# Francisella tularensis FTN_0140, ABC-type anion transport system, duplicated permease component

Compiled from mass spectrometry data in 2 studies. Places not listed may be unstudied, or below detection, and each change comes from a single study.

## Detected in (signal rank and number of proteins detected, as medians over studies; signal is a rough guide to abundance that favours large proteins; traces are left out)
• cultured cells: no. 630 of 1300 (1 study)

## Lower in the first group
• lpxD1 null mutant vs wild type, both at 18 °C — membrane-enriched fraction of Francisella tularensis subsp. novicida U112 cultures — 1.7x (n=3)
• lpxD1 null mutant vs wild type, both at 21 °C — membrane-enriched fraction of Francisella tularensis subsp. novicida U112 cultures — 2.1x (n=3)